Glycine max LOC100792921 – Proteasome subunit alpha type [I1M8A5]

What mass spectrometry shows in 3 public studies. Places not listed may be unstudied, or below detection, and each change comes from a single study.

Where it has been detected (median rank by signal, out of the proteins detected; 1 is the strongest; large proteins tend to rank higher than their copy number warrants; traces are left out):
radicle	#390 of 3100 (1 study)
miso (microbial community with Glycine max)	#340 of 1200 (1 study)
tofu	#560 of 1300 (1 study)
leaf	#720 of 1900 (1 study)